# MRPS8 (Small ribosomal subunit protein uS8m), Saccharomyces cerevisiae [Q03799]

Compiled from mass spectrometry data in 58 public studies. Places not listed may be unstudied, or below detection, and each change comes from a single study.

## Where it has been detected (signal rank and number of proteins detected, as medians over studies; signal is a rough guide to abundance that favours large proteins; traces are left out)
• cultured cells [rank 1600 of 3600 (46 studies, middle half 1200 to 1900)]
• meiotic cells [rank 1500 of 2600 (1 study)]
• colonies [rank 1600 of 2500 (1 study)]

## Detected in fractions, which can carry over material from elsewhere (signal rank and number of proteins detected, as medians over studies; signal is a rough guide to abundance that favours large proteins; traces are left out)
• cultured cells, mitochondria [rank 250 of 2000 (6 studies, 180 to 390)]
• cultured cells, nucleus [rank 760 of 3400 (2 studies, 730 to 780)]
• cultured cells, 3,000 g pellet [rank 870 of 3900 (1 study)]
• cultured cells, 1,000 g pellet [rank 1000 of 3900 (1 study)]

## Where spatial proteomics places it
• mitochondrion [yeast cells]

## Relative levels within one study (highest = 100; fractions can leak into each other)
• fractions of cultured cells: 3,000 g pellet 100, 1,000 g pellet 72, 6,000 g pellet 24

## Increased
• Saccharomyces cerevisiae cells | ethanol vs glucose as carbon source, wild type | 2-fold (n=4)

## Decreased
• wild-type Saccharomyces cerevisiae cells grown in SCD medium | tunicamycin (4 h) vs untreated, in rpn4 deletion cells | 1.7-fold (n=4)
• BY4741 yeast cells | NatB catalytic subunit (naa20) knockout vs wild type, both in synthetic complete medium at 30 °C | 2.9-fold (n=4)
• diploid SK1 budding yeast cells | 10 h vs 0 h in sporulation medium | 1.5-fold (n=3)
• high-speed sedimentation fractions of cross-linked lysate of Saccharomyces cerevisiae cells expressing Myc-tagged Tpk3 | heat stress (39 C) vs unstressed, supernatant fraction | 1.8-fold (n=3)
• mitochondria isolated from Saccharomyces cerevisiae YPH499 cells | 37 °C vs 23 °C in wild type | 1.9-fold (n=4)

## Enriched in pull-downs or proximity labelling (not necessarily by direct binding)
• anti-FLAG pull-downs from Saccharomyces cerevisiae cells | FLAG-tagged Jlp2 pull-down vs HA-tagged Jlp2 control | 6.9-fold (n=4)